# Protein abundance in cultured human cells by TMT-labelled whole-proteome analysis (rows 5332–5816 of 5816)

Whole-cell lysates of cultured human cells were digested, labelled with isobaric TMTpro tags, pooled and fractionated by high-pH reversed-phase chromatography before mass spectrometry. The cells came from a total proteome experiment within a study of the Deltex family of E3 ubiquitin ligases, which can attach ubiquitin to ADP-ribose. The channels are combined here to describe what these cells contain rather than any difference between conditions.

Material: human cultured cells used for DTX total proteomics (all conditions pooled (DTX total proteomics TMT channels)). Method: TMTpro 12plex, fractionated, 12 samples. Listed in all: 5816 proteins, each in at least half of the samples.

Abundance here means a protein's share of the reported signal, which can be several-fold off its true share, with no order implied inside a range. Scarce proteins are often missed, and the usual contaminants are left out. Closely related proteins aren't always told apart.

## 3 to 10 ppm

| gene | description |
| --- | --- |
| ABHD12 | Lysophosphatidylserine lipase ABHD12 |
| ABL1 | Tyrosine-protein kinase ABL1 |
| ACOX3 | Peroxisomal acyl-coenzyme A oxidase 3 |
| ACP6 | Lysophosphatidic acid phosphatase type 6 |
| ACVR2A | Activin receptor type-2A |
| ADAM15 | Disintegrin and metalloproteinase domain-containing protein 15 |
| ADAM9 | Disintegrin and metalloproteinase domain-containing protein 9 |
| ALAS1 | 5-aminolevulinate synthase, non-specific, mitochondrial |
| ANKRD50 | Ankyrin repeat domain-containing protein 50 |
| ANTKMT | Adenine nucleotide translocase lysine N-methyltransferase |
| ANXA3 | Annexin A3 |
| AP1AR | AP-1 complex-associated regulatory protein |
| AP5B1 | AP-5 complex subunit beta-1 |
| APBB1 | Amyloid beta precursor protein binding family B member 1 |
| ARFGEF1 | Brefeldin A-inhibited guanine nucleotide-exchange protein 1 |
| ARHGAP29 | Rho GTPase-activating protein 29 |
| ARMC10 | Armadillo repeat-containing protein 10 |
| ARMC7 | Armadillo repeat-containing protein 7 |
| ARRDC1 | Arrestin domain-containing protein 1 |
| ATG101 | Autophagy-related protein 101 |
| ATG2B | Autophagy-related protein 2 homolog B |
| ATG7 | Ubiquitin-like modifier-activating enzyme ATG7 |
| ATM | Serine-protein kinase ATM |
| ATP11B | Phospholipid-transporting ATPase IF |
| ATP6V0A2 | V-type proton ATPase 116 kDa subunit a 2 |
| AVEN | Cell death regulator Aven |
| B3GALT6 | Beta-1,3-galactosyltransferase 6 |
| BAK1 | Bcl-2 homologous antagonist/killer |
| BAP1 | Ubiquitin carboxyl-terminal hydrolase BAP1 |
| BCL2L11 | Bcl-2-like protein 11 |
| BCL9 | B-cell CLL/lymphoma 9 protein |
| BIRC2 | Baculoviral IAP repeat-containing protein 2 |
| BLOC1S3 | Biogenesis of lysosome-related organelles complex 1 subunit 3 |
| BLOC1S5 | Biogenesis of lysosome-related organelles complex 1 subunit 5 |
| BLTP3A | Bridge-like lipid transfer protein family member 3A |
| BRPF1 | Peregrin |
| C15orf40 | UPF0235 protein C15orf40 |
| C19orf25 | UPF0449 protein C19orf25 |
| C3orf38 | Uncharacterized protein C3orf38 |
| C8orf82 | UPF0598 protein C8orf82 |
| CALCOCO2 | Calcium-binding and coiled-coil domain-containing protein 2 |
| CAMK2G | Calcium/calmodulin-dependent protein kinase type II subunit gamma |
| CAND2 | Cullin-associated NEDD8-dissociated protein 2 |
| CCDC102A | Coiled-coil domain-containing protein 102A |
| CCDC18 | Coiled-coil domain-containing protein 18 |
| CCNDBP1 | Cyclin-D1-binding protein 1 |
| CCNT2 | Cyclin-T2 |
| CCP110 | Centriolar coiled-coil protein of 110 kDa |
| CDC42EP4 | Cdc42 effector protein 4 |
| CDCA4 | Cell division cycle-associated protein 4 |
| CDR2L | Cerebellar degeneration-related protein 2-like |
| CEP128 | Centrosomal protein of 128 kDa |
| CEP192 | Centrosomal protein of 192 kDa |
| CEP350 | Centrosome-associated protein 350 |
| CEP78 | Centrosomal protein of 78 kDa |
| CIR1 | Corepressor interacting with RBPJ 1 |
| CLYBL | Citramalyl-CoA lyase, mitochondrial |
| CNOT6 | CCR4-NOT transcription complex subunit 6 |
| CRAT | Carnitine O-acetyltransferase |
| CRTC3 | CREB-regulated transcription coactivator 3 |
| CYFIP2 | Cytoplasmic FMR1-interacting protein 2 |
| CYP20A1 | Cytochrome P450 20A1 |
| CYTH1 | Cytohesin-1 |
| DAAM1 | Disheveled-associated activator of morphogenesis 1 |
| DCAF12 | DDB1- and CUL4-associated factor 12 |
| DCAF15 | DDB1- and CUL4-associated factor 15 |
| DGUOK | Deoxyguanosine kinase, mitochondrial |
| DIS3L | DIS3-like exonuclease 1 |
| DMXL2 | DmX-like protein 2 |
| DNAAF2 | Protein kintoun |
| DOCK6 | Dedicator of cytokinesis protein 6 |
| DSCC1 | Sister chromatid cohesion protein DCC1 |
| DVL3 | Segment polarity protein dishevelled homolog DVL-3 |
| E2F6 | Transcription factor E2F6 |
| EBAG9 | Receptor-binding cancer antigen expressed on SiSo cells |
| EIF4EBP2 | Eukaryotic translation initiation factor 4E-binding protein 2 |
| ELP6 | Elongator complex protein 6 |
| EPC2 | Enhancer of polycomb homolog 2 |
| EPHA2 | Ephrin type-A receptor 2 |
| ERGIC2 | Endoplasmic reticulum-Golgi intermediate compartment protein 2 |
| ERICH1 | Glutamate-rich protein 1 |
| EXO1 | Exonuclease 1 |
| FAM3A | Protein FAM3A |
| FAM50B | Protein FAM50B |
| FANCA | Fanconi anemia group A protein |
| FHIP1B | FHF complex subunit HOOK-interacting protein 1B |
| FLYWCH1 | FLYWCH-type zinc finger-containing protein 1 |
| FOXO1/FOXO6 | Forkhead box protein O1 |
| FOXP1 | Forkhead box protein P1 |
| FUT11 | GDP-fucose protein O-fucosyltransferase 4 |
| GEMIN7 | Gem-associated protein 7 |
| GFPT2 | Glutamine--fructose-6-phosphate aminotransferase [isomerizing] 2 |
| GGT7 | Glutathione hydrolase 7 |
| GPATCH2 | G patch domain-containing protein 2 |
| GZF1 | GDNF-inducible zinc finger protein 1 |
| HELB | DNA helicase B |
| HIPK1/HIPK2 | Homeodomain-interacting protein kinase 1 |
| HLCS | Biotin--protein ligase |
| HOXA13/HOXC13 | Homeobox protein Hox-A13 |
| IKBKB | Inhibitor of nuclear factor kappa-B kinase subunit beta |
| IMPACT | Protein IMPACT |
| IRF3 | Interferon regulatory factor 3 |
| ITGA5 | Integrin alpha-5 |
| KBTBD8 | Kelch repeat and BTB domain-containing protein 8 |
| KIAA1191 | Putative monooxygenase p33MONOX |
| KLHL7 | Kelch-like protein 7 |
| KRAS | GTPase KRas |
| L3HYPDH | Trans-3-hydroxy-L-proline dehydratase |
| LMBR1 | Limb region 1 protein homolog |
| LRCH2 | Leucine-rich repeat and calponin homology domain-containing protein 2 |
| LRCH4 | Leucine-rich repeat and calponin homology domain-containing protein 4 |
| LRRC1 | Leucine-rich repeat-containing protein 1 |
| LSM1 | U6 snRNA-associated Sm-like protein LSm1 |
| MAF1 | Repressor of RNA polymerase III transcription MAF1 homolog |
| MAN1B1 | Endoplasmic reticulum mannosyl-oligosaccharide 1,2-alpha-mannosidase |
| MAP4K3 | Mitogen-activated protein kinase kinase kinase kinase 3 |
| MID1 | E3 ubiquitin-protein ligase Midline-1 |
| MIGA1 | Mitoguardin 1 |
| MON1A | Vacuolar fusion protein MON1 homolog A |
| MTHFR | Methylenetetrahydrofolate reductase (NADPH) |
| MTRF1L | Peptide chain release factor 1-like, mitochondrial |
| N4BP2L2 | NEDD4-binding protein 2-like 2 |
| NCOA4 | Nuclear receptor coactivator 4 |
| NDOR1 | NADPH-dependent diflavin oxidoreductase 1 |
| NDUFAF5 | Arginine-hydroxylase NDUFAF5, mitochondrial |
| NEURL4 | Neuralized-like protein 4 |
| NHSL3 | NHS-like protein 3 |
| NKIRAS1 | NF-kappa-B inhibitor-interacting Ras-like protein 1 |
| NUMBL | Numb-like protein |
| ODF2 | Outer dense fiber protein 2 |
| ORMDL3 | ORM1-like protein 3 |
| PACC1 | Proton-activated chloride channel |
| PAFAH2 | Platelet-activating factor acetylhydrolase 2, cytoplasmic |
| PAPSS2 | Bifunctional 3'-phosphoadenosine 5'-phosphosulfate synthase 2 |
| PBXIP1 | Pre-B-cell leukemia transcription factor-interacting protein 1 |
| PDE3B | cGMP-inhibited 3',5'-cyclic phosphodiesterase 3B |
| PDLIM3 | PDZ and LIM domain protein 3 |
| PIP4P1 | Type 1 phosphatidylinositol 4,5-bisphosphate 4-phosphatase |
| PITX2/PITX3/PITX1 | Pituitary homeobox 2 |
| PKN3 | Serine/threonine-protein kinase N3 |
| PLEKHA7 | Pleckstrin homology domain-containing family A member 7 |
| PLEKHF2 | Pleckstrin homology domain-containing family F member 2 |
| PLPP3 | Phospholipid phosphatase 3 |
| POLR2J3/POLR2J2/POLR2J | DNA-directed RNA polymerase II subunit RPB11-b2 |
| PPP1R14C | Protein phosphatase 1 regulatory subunit 14C |
| PPP3CB | Serine/threonine-protein phosphatase 2B catalytic subunit beta isoform |
| PRELID1 | PRELI domain-containing protein 1, mitochondrial |
| PRKD2 | Serine/threonine-protein kinase D2 |
| PRR12 | Proline-rich protein 12 |
| PSAP | Prosaposin |
| PTPMT1 | Phosphatidylglycerophosphatase and protein-tyrosine phosphatase 1 |
| PTPRK | Receptor-type tyrosine-protein phosphatase kappa |
| PYROXD1 | Pyridine nucleotide-disulfide oxidoreductase domain-containing protein 1 |
| RAB34 | Ras-related protein Rab-34 |
| RABAC1 | Prenylated Rab acceptor protein 1 |
| RABGAP1L | Rab GTPase-activating protein 1-like |
| RAP2A | Ras-related protein Rap-2a |
| RASA2 | Ras GTPase-activating protein 2 |
| RASSF1 | Ras association domain-containing protein 1 |
| RCHY1 | RING finger and CHY zinc finger domain-containing protein 1 |
| RCOR3 | REST corepressor 3 |
| REPIN1 | DNA-binding protein REPIN1 |
| RFXAP | Regulatory factor X-associated protein |
| RIMS4 | Regulating synaptic membrane exocytosis protein 4 |
| RNF115 | E3 ubiquitin-protein ligase RNF115 |
| RNF123 | E3 ubiquitin-protein ligase RNF123 |
| RNF167 | E3 ubiquitin-protein ligase RNF167 |
| RNF168 | E3 ubiquitin-protein ligase RNF168 |
| SATB1 | DNA-binding protein SATB1 |
| SDR39U1 | Epimerase family protein SDR39U1 |
| SELENOO | Protein adenylyltransferase SelO, mitochondrial |
| SENP6 | Sentrin-specific protease 6 |
| SGO2 | Shugoshin 2 |
| SHPRH | E3 ubiquitin-protein ligase SHPRH |
| SKI | Ski oncogene |
| SLC30A5 | Proton-coupled zinc antiporter SLC30A5 |
| SLC39A6 | Zinc transporter ZIP6 |
| SMAD2 | Mothers against decapentaplegic homolog 2 |
| SMAD9 | Mothers against decapentaplegic homolog 9 |
| SMCR8 | Guanine nucleotide exchange protein SMCR8 |
| SMYD2 | N-lysine methyltransferase SMYD2 |
| SMYD4 | Protein-lysine N-methyltransferase SMYD4 |
| SRGAP2 | SLIT-ROBO Rho GTPase-activating protein 2 |
| STARD3NL | STARD3 N-terminal-like protein |
| STK3 | Serine/threonine-protein kinase 3 |
| STMN3 | Stathmin-3 |
| TAB2 | TGF-beta-activated kinase 1 and MAP3K7-binding protein 2 |
| TAF12 | Transcription initiation factor TFIID subunit 12 |
| TAF3 | Transcription initiation factor TFIID subunit 3 |
| TAF9 | Transcription initiation factor TFIID subunit 9 |
| TAPT1 | Transmembrane anterior posterior transformation protein 1 homolog |
| TATDN2 | 3'-5' RNA nuclease TATDN2 |
| TBC1D10A | TBC1 domain family member 10A |
| TCHH/KIAA2012 | Trichohyalin |
| TCTN3 | Tectonic-3 |
| TGOLN2 | Trans-Golgi network integral membrane protein 2 |
| THAP4 | Peroxynitrite isomerase THAP4 |
| THUMPD2 | U6 snRNA (guanine-N(2))-methyltransferase THUMPD2 |
| TINF2 | TERF1-interacting nuclear factor 2 |
| TMEM184C | Transmembrane protein 184C |
| TMEM192 | Transmembrane protein 192 |
| TMEM237 | Transmembrane protein 237 |
| TMEM256 | Transmembrane protein 256 |
| TMUB1 | Transmembrane and ubiquitin-like domain-containing protein 1 |
| TNRC6A | Trinucleotide repeat-containing gene 6A protein |
| TOM1L2 | TOM1-like protein 2 |
| TOMM6 | Mitochondrial import receptor subunit TOM6 homolog |
| TOR3A | Torsin-3A |
| TP53I3 | Quinone oxidoreductase PIG3 |
| TRAPPC13 | Trafficking protein particle complex subunit 13 |
| TTF1 | Transcription termination factor 1 |
| UBAC1 | Ubiquitin-associated domain-containing protein 1 |
| UBTD2 | Ubiquitin domain-containing protein 2 |
| UBXN8 | UBX domain-containing protein 8 |
| UCK1 | Uridine-cytidine kinase 1 |
| UPRT | Uracil phosphoribosyltransferase homolog |
| UQCC6 | Ubiquinol-cytochrome c reductase complex assembly factor 6 |
| WBP4 | WW domain-binding protein 4 |
| WDR83 | WD repeat domain-containing protein 83 |
| WNK3 | Serine/threonine-protein kinase WNK3 |
| WRAP73 | WD repeat-containing protein WRAP73 |
| WT1 | Wilms tumor protein |
| XPA | DNA repair protein complementing XP-A cells |
| YIPF3 | Protein YIPF3 |
| YIPF6 | Protein YIPF6 |
| ZBED1 | E3 SUMO-protein ligase ZBED1 |
| ZC4H2 | Zinc finger C4H2 domain-containing protein |
| ZCCHC17 | Zinc finger CCHC domain-containing protein 17 |
| ZCCHC9 | Zinc finger CCHC domain-containing protein 9 |
| ZDHHC18 | Palmitoyltransferase ZDHHC18 |
| ZER1 | Protein zer-1 homolog |
| ZMAT5 | Zinc finger matrin-type protein 5 |
| ZNF148 | Zinc finger protein 148 |
| ZNF224/ZNF234/ZNF225/… | Zinc finger protein 224 |
| ZNF316 | Zinc finger protein 316 |
| ZNF451 | E3 SUMO-protein ligase ZNF451 |
| ZNF468/ZNF888/ZNF701/… | Zinc finger protein 468 |
| ZNF483 | Zinc finger protein 483 |
| ZNF592 | Zinc finger protein 592 |
| ZNF771 | Zinc finger protein 771 |
| ZSWIM7 | Zinc finger SWIM domain-containing protein 7 |

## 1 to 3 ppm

| gene name | protein name |
| --- | --- |
| ACBD5 | Acyl-CoA-binding domain-containing protein 5 |
| ACBD6 | Acyl-CoA-binding domain-containing protein 6 |
| ACSS2 | Acetyl-coenzyme A synthetase, cytoplasmic |
| ADGRL2 | Adhesion G protein-coupled receptor L2 |
| ADIPOR2 | Adiponectin receptor protein 2 |
| AGGF1 | Angiogenic factor with G patch and FHA domains 1 |
| AKTIP | AKT-interacting protein |
| ALMS1 | Centrosome-associated protein ALMS1 |
| AMDHD2 | N-acetylglucosamine-6-phosphate deacetylase |
| ANK2 | Ankyrin-2 |
| ANO10 | Anoctamin-10 |
| AP5S1 | AP-5 complex subunit sigma-1 |
| ARHGAP12 | Rho GTPase-activating protein 12 |
| ARHGAP18 | Rho GTPase-activating protein 18 |
| ARHGAP19 | Rho GTPase-activating protein 19 |
| ARHGEF11 | Rho guanine nucleotide exchange factor 11 |
| ARL10 | ADP-ribosylation factor-like protein 10 |
| ARL5A/ARL5B | ADP-ribosylation factor-like protein 5A |
| ARL6 | ADP-ribosylation factor-like protein 6 |
| AS3MT | Arsenite methyltransferase |
| ATG2A | Autophagy-related protein 2 homolog A |
| BAG5 | BAG family molecular chaperone regulator 5 |
| BARGIN | Bargin |
| BEND3 | BEN domain-containing protein 3 |
| BIRC5 | Baculoviral IAP repeat-containing protein 5 |
| BMP2K | BMP-2-inducible protein kinase |
| BOD1 | Biorientation of chromosomes in cell division protein 1 |
| BTRC | F-box/WD repeat-containing protein 1A |
| C2orf76 | UPF0538 protein C2orf76 |
| CACHD1 | VWFA and cache domain-containing protein 1 |
| CARMIL1 | F-actin-uncapping protein LRRC16A |
| CASP6 | Caspase-6 |
| CCDC106 | Coiled-coil domain-containing protein 106 |
| CCDC88C | Protein Daple |
| CCHCR1 | Coiled-coil alpha-helical rod protein 1 |
| CDC25A | M-phase inducer phosphatase 1 |
| CECR2 | Chromatin remodeling regulator CECR2 |
| CENPQ | Centromere protein Q |
| CHDH | Choline dehydrogenase, mitochondrial |
| CHML | Rab proteins geranylgeranyltransferase component A 2 |
| CHPF | Chondroitin sulfate synthase 2 |
| CHPT1 | Cholinephosphotransferase 1 |
| CKAP2L | Cytoskeleton-associated protein 2-like |
| COBL | Protein cordon-bleu |
| COG2 | Conserved oligomeric Golgi complex subunit 2 |
| COX20 | Cytochrome c oxidase assembly protein COX20, mitochondrial |
| CPT1A | Carnitine O-palmitoyltransferase 1, liver isoform |
| CRYBG3 | Very large A-kinase anchor protein |
| CTDSP1/CTDSPL | Carboxy-terminal domain RNA polymerase II polypeptide A small phosphatase 1 |
| CYBC1 | Cytochrome b-245 chaperone 1 |
| DCAF4 | DDB1- and CUL4-associated factor 4 |
| DCAF5 | DDB1- and CUL4-associated factor 5 |
| DENND4C | DENN domain-containing protein 4C |
| DMAC2L | ATP synthase subunit s, mitochondrial |
| DMXL1 | DmX-like protein 1 |
| DPY19L3 | Protein C-mannosyl-transferase DPY19L3 |
| DYNC2I1 | Cytoplasmic dynein 2 intermediate chain 1 |
| E2F4 | Transcription factor E2F4 |
| ELOVL7 | Very long chain fatty acid elongase 7 |
| ERO1B | ERO1-like protein beta |
| ERVK3-1 | Endogenous retrovirus group K3 member 1 |
| ESCO1 | N-acetyltransferase ESCO1 |
| FAM118A | Protein FAM118A |
| FAM118B | Protein FAM118B |
| FAM98C | Protein FAM98C |
| FANCE | Fanconi anemia group E protein |
| FARP1 | FERM, ARHGEF and pleckstrin domain-containing protein 1 |
| FBXL19 | F-box/LRR-repeat protein 19 |
| FBXO31 | F-box only protein 31 |
| FBXW8 | F-box/WD repeat-containing protein 8 |
| FLCN | Folliculin |
| FRMD8 | FERM domain-containing protein 8 |
| GAB1 | GRB2-associated-binding protein 1 |
| GALK2 | N-acetylgalactosamine kinase |
| GATAD1 | GATA zinc finger domain-containing protein 1 |
| GOLGA1 | Golgin subfamily A member 1 |
| GON4L/YY1AP1 | GON-4-like protein |
| GPANK1 | G patch domain and ankyrin repeat-containing protein 1 |
| GTF2A1 | Transcription initiation factor IIA subunit 1 |
| GTPBP2 | GTP-binding protein 2 |
| HABP4 | Intracellular hyaluronan-binding protein 4 |
| HEATR5A | HEAT repeat-containing protein 5A |
| HMG20B | SWI/SNF-related matrix-associated actin-dependent regulator of chromatin subfamily E member 1-related |
| HMGXB4 | HMG domain-containing protein 4 |
| HPS3 | BLOC-2 complex member HPS3 |
| HPS5 | BLOC-2 complex member HPS5 |
| HPS6 | BLOC-2 complex member HPS6 |
| IFRD1 | Interferon-related developmental regulator 1 |
| IGSF8 | Immunoglobulin superfamily member 8 |
| INO80 | Chromatin-remodeling ATPase INO80 |
| JAK1 | Tyrosine-protein kinase JAK1 |
| JMY | Junction-mediating and -regulatory protein |
| KATNAL1 | Katanin p60 ATPase-containing subunit A-like 1 |
| KCTD9 | BTB/POZ domain-containing protein KCTD9 |
| KIAA0319L | Dyslexia-associated protein KIAA0319-like protein |
| KLHL11 | Kelch-like protein 11 |
| KMT5A | N-lysine methyltransferase KMT5A |
| LRRC14 | Leucine-rich repeat-containing protein 14 |
| MED26 | Mediator of RNA polymerase II transcription subunit 26 |
| MEMO1 | Protein MEMO1 |
| METTL26 | Methyltransferase-like 26 |
| MLLT3 | Protein AF-9 |
| MND1 | Meiotic nuclear division protein 1 homolog |
| MNX1 | Motor neuron and pancreas homeobox protein 1 |
| MPP7 | MAGUK p55 subfamily member 7 |
| MRNIP | MRN complex-interacting protein |
| MTBP | Mdm2-binding protein |
| MTFR1 | Mitochondrial fission regulator 1 |
| MTMR3 | Phosphatidylinositol-3,5-bisphosphate 3-phosphatase MTMR3 |
| MUL1 | Mitochondrial ubiquitin ligase activator of NFKB 1 |
| NAGLU | Alpha-N-acetylglucosaminidase |
| NCKIPSD | NCK-interacting protein with SH3 domain |
| NF2 | Merlin |
| NFATC1/NFATC4/NFATC2 | Nuclear factor of activated T-cells, cytoplasmic 1 |
| NFKBIL1 | NF-kappa-B inhibitor-like protein 1 |
| NID1 | Nidogen-1 |
| NPRL3 | GATOR1 complex protein NPRL3 |
| NRBP1 | Nuclear receptor-binding protein |
| NRF1 | Nuclear respiratory factor 1 |
| NRP2 | Neuropilin-2 |
| OXNAD1 | Oxidoreductase NAD-binding domain-containing protein 1 |
| PANK3 | Pantothenate kinase 3 |
| PDP2 | [Pyruvate dehydrogenase [acetyl-transferring]]-phosphatase 2, mitochondrial |
| PEDS1 | Plasmanylethanolamine desaturase 1 |
| PET117 | Protein PET117 homolog, mitochondrial |
| PEX1 | Peroxisomal ATPase PEX1 |
| PKNOX1 | Homeobox protein PKNOX1 |
| PKP4 | Plakophilin-4 |
| PLEKHA3 | Pleckstrin homology domain-containing family A member 3 |
| POLG2 | DNA polymerase subunit gamma-2 |
| POT1 | Protection of telomeres protein 1 |
| PPCDC | Phosphopantothenoylcysteine decarboxylase |
| PPP1R13L | RelA-associated inhibitor |
| PPP6R2 | Serine/threonine-protein phosphatase 6 regulatory subunit 2 |
| PRKCZ | Protein kinase C zeta type |
| PTER | N-acetyltaurine hydrolase |
| PTS | 6-pyruvoyl tetrahydrobiopterin synthase |
| PUS10 | tRNA pseudouridine synthase Pus10 |
| RAD9A | Cell cycle checkpoint control protein RAD9A |
| RASSF8 | Ras association domain-containing protein 8 |
| RBM23 | Probable RNA-binding protein 23 |
| RBM41 | RNA-binding protein 41 |
| RCE1 | CAAX prenyl protease 2 |
| RECQL4 | ATP-dependent DNA helicase Q4 |
| RHOC | Rho-related GTP-binding protein RhoC |
| RNF169 | E3 ubiquitin-protein ligase RNF169 |
| RNF170 | E3 ubiquitin-protein ligase RNF170 |
| RNF8 | E3 ubiquitin-protein ligase RNF8 |
| ROBO1 | Roundabout homolog 1 |
| RSPRY1 | RING finger and SPRY domain-containing protein 1 |
| SEC22A | Vesicle-trafficking protein SEC22a |
| SENP1 | Sentrin-specific protease 1 |
| SESTD1 | SEC14 domain and spectrin repeat-containing protein 1 |
| SETMAR | Histone-lysine N-methyltransferase SETMAR |
| SIPA1L1 | Signal-induced proliferation-associated 1-like protein 1 |
| SKA2 | Spindle and kinetochore-associated protein 2 |
| SLC39A11 | Zinc transporter ZIP11 |
| SMG7 | Nonsense-mediated mRNA decay factor SMG7 |
| SNAPC3 | snRNA-activating protein complex subunit 3 |
| SP1 | Transcription factor Sp1 |
| SSX2IP | Afadin- and alpha-actinin-binding protein |
| STX16 | Syntaxin-16 |
| STX8 | Syntaxin-8 |
| TAF11 | Transcription initiation factor TFIID subunit 11 |
| TBCEL | Tubulin-specific chaperone cofactor E-like protein |
| TCEANC2 | Transcription elongation factor A N-terminal and central domain-containing protein 2 |
| TDG | G/T mismatch-specific thymine DNA glycosylase |
| TDRD7 | Tudor domain-containing protein 7 |
| TMEM115 | Transmembrane protein 115 |
| TMEM120B | Transmembrane protein 120B |
| TMOD1 | Tropomodulin-1 |
| TMUB2 | Transmembrane and ubiquitin-like domain-containing protein 2 |
| TPD52L1 | Tumor protein D53 |
| TRADD | Tumor necrosis factor receptor type 1-associated DEATH domain protein |
| TRAF6 | TNF receptor-associated factor 6 |
| TRMT13 | tRNA:m(4)X modification enzyme TRM13 homolog |
| TSC22D4 | TSC22 domain family protein 4 |
| TTC31 | Tetratricopeptide repeat protein 31 |
| TTL | Tubulin--tyrosine ligase |
| TTLL4 | Tubulin monoglutamylase TTLL4 |
| UBE3D | E3 ubiquitin-protein ligase E3D |
| UEVLD | Ubiquitin-conjugating enzyme E2 variant 3 |
| UGGT2 | UDP-glucose:glycoprotein glucosyltransferase 2 |
| USP6NL | USP6 N-terminal-like protein |
| VAMP8 | Vesicle-associated membrane protein 8 |
| VGLL4 | Transcription cofactor vestigial-like protein 4 |
| WDR19 | WD repeat-containing protein 19 |
| WDR47 | WD repeat-containing protein 47 |
| WDR59 | GATOR2 complex protein WDR59 |
| WNK2 | Serine/threonine-protein kinase WNK2 |
| XBP1 | X-box-binding protein 1 |
| ZC2HC1A | Zinc finger C2HC domain-containing protein 1A |
| ZDHHC20 | Palmitoyltransferase ZDHHC20 |
| ZDHHC5 | Palmitoyltransferase ZDHHC5 |
| ZFP64 | Zinc finger protein 64 |
| ZNF324 | Zinc finger protein 324A |
| ZNF414 | Zinc finger protein 414 |

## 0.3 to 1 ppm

| gene | protein name |
| --- | --- |
| ALG3 | Dol-P-Man:Man(5)GlcNAc(2)-PP-Dol alpha-1,3-mannosyltransferase |
| AP4M1 | AP-4 complex subunit mu-1 |
| ATAD2B | ATPase family AAA domain-containing protein 2B |
| CAP2 | Adenylyl cyclase-associated protein 2 |
| CIAO3 | Cytosolic iron-sulfur assembly component 3 |
| CNNM4 | Metal transporter CNNM4 |
| CPNE2 | Copine-2 |
| FIG4 | Polyphosphoinositide phosphatase |
| FKBPL | FK506-binding protein-like |
| GAMT | Guanidinoacetate N-methyltransferase |
| GATA6 | Transcription factor GATA-6 |
| ING3 | Inhibitor of growth protein 3 |
| IQGAP3 | Ras GTPase-activating-like protein IQGAP3 |
| KCTD2 | BTB/POZ domain-containing protein KCTD2 |
| MEIS1/MEIS2 | Homeobox protein Meis1 |
| NDFIP2 | NEDD4 family-interacting protein 2 |
| NEK1 | Serine/threonine-protein kinase Nek1 |
| OTUD7B | OTU domain-containing protein 7B |
| OXR1 | Oxidation resistance protein 1 |
| PALD1 | Paladin |
| PARVA | Alpha-parvin |
| PBX1 | Pre-B-cell leukemia transcription factor 1 |
| PCIF1 | mRNA (2'-O-methyladenosine-N(6)-)-methyltransferase |
| PDK1 | [Pyruvate dehydrogenase (acetyl-transferring)] kinase isozyme 1, mitochondrial |
| PHLDB3 | Pleckstrin homology-like domain family B member 3 |
| PIAS4 | E3 SUMO-protein ligase PIAS4 |
| PRMT6 | Protein arginine N-methyltransferase 6 |
| PTPRS | Receptor-type tyrosine-protein phosphatase S |
| RANBP10 | Ran-binding protein 10 |
| SDK2 | Protein sidekick-2 |
| SP9/SP8 | Transcription factor Sp9 |
| TSPAN7 | Tetraspanin-7 |
| ZCCHC4 | rRNA N(6)-adenosine-methyltransferase ZCCHC4 |

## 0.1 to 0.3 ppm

| gene name | name |
| --- | --- |
| ARL8B | ADP-ribosylation factor-like protein 8B |
| ATXN3 | Ataxin-3 |
| BRD9 | Bromodomain-containing protein 9 |
| CASTOR2/CASTOR1 | Cytosolic arginine sensor for mTORC1 subunit 2 |
| CFAP410 | Cilia- and flagella-associated protein 410 |
| CXorf38 | Uncharacterized protein CXorf38 |
| FOXP4 | Forkhead box protein P4 |
| KHNYN | Protein KHNYN |
| MAPK7 | Mitogen-activated protein kinase 7 |
| RRM2B | Ribonucleoside-diphosphate reductase subunit M2 B |
| SPG7 | Mitochondrial inner membrane m-AAA protease component paraplegin |
| ZNF689 | Zinc finger protein 689 |
| ZNF8 | Zinc finger protein 8 |

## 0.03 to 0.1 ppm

| gene | protein name |
| --- | --- |
| CENPT | Centromere protein T |